Proteasome assembly chaperone 1 (I79_016730), Cricetulus griseus [G3I054]

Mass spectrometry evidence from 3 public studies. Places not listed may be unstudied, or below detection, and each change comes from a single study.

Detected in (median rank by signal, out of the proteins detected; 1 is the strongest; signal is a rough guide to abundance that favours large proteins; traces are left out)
CHO-K1 cells: rank 400 of 670 (1 study)
CHO cells: rank 610 of 1100 (1 study)
V79 cells: rank 1200 of 2200 (1 study)